## actn4 (Actinin alpha 4) in Xenopus tropicalis

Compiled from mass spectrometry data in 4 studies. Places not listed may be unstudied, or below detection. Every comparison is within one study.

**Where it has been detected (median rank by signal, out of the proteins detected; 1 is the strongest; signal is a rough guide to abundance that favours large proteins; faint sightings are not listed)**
  toe tip — #73 of 2300 (1 study)
  toe tip with claw — #90 of 2100 (1 study)
  back skin — #130 of 2100 (1 study)
  stratum corneum — #55 of 290 (1 study)
  embryo — #160 of 1900 (1 study)

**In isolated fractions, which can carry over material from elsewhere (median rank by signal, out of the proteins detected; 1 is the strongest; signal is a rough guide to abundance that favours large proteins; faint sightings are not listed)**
  skin, stratum corneum — #21 of 1200 (1 study)